## gatC PTS system galactitol-specific EIIC component in Escherichia coli

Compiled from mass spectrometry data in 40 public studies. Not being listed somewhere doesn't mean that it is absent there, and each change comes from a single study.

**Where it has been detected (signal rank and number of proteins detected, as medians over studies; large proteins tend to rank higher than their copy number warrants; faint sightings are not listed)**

cultured cells — no. 300 of 1700 (29 studies, middle half 170 to 660)
cultured cells (Escherichia coli with Piromyces finnis) — no. 320 of 1600 (1 study)
biofilm — no. 530 of 1800 (1 study)
cultured cells (Escherichia coli with Escherichia virus T7) — no. 790 of 2700 (1 study)
cultured cells (Escherichia coli with Escherichia phage hildybeyeler) — no. 770 of 2400 (1 study)

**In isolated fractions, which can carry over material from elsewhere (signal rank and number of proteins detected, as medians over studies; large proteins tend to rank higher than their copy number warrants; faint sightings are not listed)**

cultured cells, Tris/SDS-soluble fraction — no. 2 of 650 (1 study)
cultured cells, Tris/Triton X-100-soluble fraction — no. 6 of 820 (1 study)
cultured cells, outer membrane — no. 12 of 400 (1 study)
cultured cells, membrane vesicles, gradient fraction 4 — no. 220 of 2000 (1 study)
cultured cells, membrane vesicles, gradient fraction 3 — no. 250 of 1600 (1 study)
cultured cells, membrane vesicles, gradient fraction 5 — no. 280 of 2000 (1 study)
cultured cells, insoluble fraction — no. 310 of 2000 (2 studies, 5 to 610)
cultured cells, membrane vesicles, gradient fraction 2 — no. 190 of 760 (1 study)
cultured cells, membrane vesicles, gradient fraction 6 — no. 350 of 2000 (1 study)
cultured cells, Tris-soluble fraction — no. 240 of 830 (1 study)
cultured cells, membrane vesicles, gradient fraction 11 — no. 370 of 1900 (1 study)
cultured cells, membranes — no. 350 of 1600 (2 studies, 270 to 430)
cultured cells, protein aggregates — no. 440 of 2400 (1 study)
cultured cells, membrane vesicles, gradient fraction 7 — no. 440 of 2000 (1 study)
cultured cells, membrane vesicles, gradient fraction 8 — no. 460 of 2000 (1 study)
cultured cells, membrane vesicles — no. 450 of 1500 (1 study)

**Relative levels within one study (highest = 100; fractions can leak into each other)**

fractions of cultured cells: membrane vesicles, gradient fraction 4 100, membrane vesicles, gradient fraction 3 82, membrane vesicles, gradient fraction 5 74, membrane vesicles, gradient fraction 6 57, down to membrane vesicles 30
fractions of cultured cells: Tris/Triton X-100-soluble fraction 100, Tris/SDS-soluble fraction 86, Tris-soluble fraction 1

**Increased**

periplasmic hGH production (DsbA signal peptide) vs empty vector — Escherichia coli W3110 Δrha cells carrying a rhamnose-inducible expression vector, grown in LB — quantified only in DsbA-hGH (n=3)
periplasmic hGH production (Hbp signal peptide) vs empty vector — Escherichia coli W3110 Δrha cells carrying a rhamnose-inducible expression vector, grown in LB — quantified only in Hbp-hGH (n=3)
periplasmic hGH production (OmpA signal peptide) vs empty vector — Escherichia coli W3110 Δrha cells carrying a rhamnose-inducible expression vector, grown in LB — quantified only in OmpA-hGH (n=3)
periplasmic hGH production (PhoA signal peptide) vs empty vector — Escherichia coli W3110 Δrha cells carrying a rhamnose-inducible expression vector, grown in LB — quantified only in PhoA-hGH (n=3)
tusA deletion vs wild type — Escherichia coli BW25113 cells grown anaerobically in LB with nitrate — 12-fold (n=3)
mnmA deletion vs wild type — Escherichia coli BW25113 cells grown anaerobically in LB with nitrate — 5.9-fold (n=3)
evolved K4Me2 vs K4e parental strain, during mevalonate production — engineered formatotrophic Escherichia coli K4 strains carrying the mevalonate pathway plasmid — 2.9-fold (n=4)
K4M* strain vs K4e parental strain — engineered formatotrophic Escherichia coli K4 strains — 1.6-fold (n=3)
evolved K4Me1 vs K4e parental strain — engineered formatotrophic Escherichia coli K4 strains — 2.4-fold (n=3)
evolved K4Me2 vs K4e parental strain — engineered formatotrophic Escherichia coli K4 strains — 2.6-fold (n=3)
stationary phase (22 h) vs exponential phase (3 h) — Escherichia coli BLR(DE3) cells grown in Luria Bertani broth — 3.2-fold (n=5)
lyophilized vs flash-frozen cell pellets before bead-beating — cultured Escherichia coli K-12 MG1655 cells grown in LB broth — 5.8-fold (n=5)

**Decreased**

pta mutant vs wild type — Escherichia coli cells — 2.2-fold (n=3)
dnaKJ deletion vs wild type — Escherichia coli MG1655 cells grown in LB — 1.6-fold (n=2)
dnaKJ and lon deletion vs wild type — Escherichia coli MG1655 cells grown in LB — 1.7-fold (n=2)
editing-deficient IleRS vs wild-type IleRS, both with clpB deletion and valine added — Escherichia coli K-12 cells — 2.1-fold (n=4)
editing-deficient IleRS vs wild-type IleRS, both with clpB deletion and norvaline added — Escherichia coli K-12 cells — 2.1-fold (n=4)
valine added vs no addition, editing-deficient IleRS with clpB deletion — Escherichia coli K-12 cells — 2.5-fold (n=4)
valine added vs no addition, editing-deficient IleRS — Escherichia coli K-12 cells — 1.9-fold (n=4)
aerobic vs anaerobic growth, wild type — Escherichia coli K-12 MG1655 cells grown in MOPS glucose minimal medium — 5.4-fold (n=3)
nitroxoline-resistant mutant M1 vs wild type — Escherichia coli ATCC 25922 grown to early stationary phase in Mueller-Hinton broth — quantified only in wild type (n=4)
lon E240K suppressor vs rnpA49 parent, both at 30 C — Escherichia coli K-12 MG1655 cultures — 7.5-fold (n=2)
lon E240K suppressor vs rnpA49 parent, both at 40 C — Escherichia coli K-12 MG1655 cultures — 10-fold (n=2)
5x rnpA49 amplification vs rnpA49 parent, both at 30 C — Escherichia coli K-12 MG1655 cultures — 2.4-fold (n=2)
5x rnpA49 amplification vs rnpA49 parent, both at 40 C — Escherichia coli K-12 MG1655 cultures — 3.8-fold (n=2)
2,2'-dipyridyl (iron chelation) vs no chelator, in tusA deletion — Escherichia coli BW25113 cells grown anaerobically in LB with nitrate — 1.5-fold (n=3)
tolC ybjP double deletion vs wild type, exponential phase — Escherichia coli BW25113 cells grown in Mueller Hinton broth, exponential phase — 2-fold (n=3)
tolC ybjP double deletion vs wild type, stationary phase — Escherichia coli BW25113 cells grown in Mueller Hinton broth, stationary phase — 1.9-fold (n=3)
0.5 mM IPTG vs no IPTG, phaB plasmid — engineered E. coli strain MX203 cultures — quantified only in phaB uninduced (n=3)

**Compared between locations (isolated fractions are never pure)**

Tris/Triton X-100-soluble fraction vs Tris-soluble fraction — Escherichia coli K-12 MG1655 cells grown in LB to early stationary phase — 80-fold higher (n=3)
Tris/SDS-soluble fraction vs Tris-soluble fraction — Escherichia coli K-12 MG1655 cells grown in LB to early stationary phase — 43-fold higher (n=3)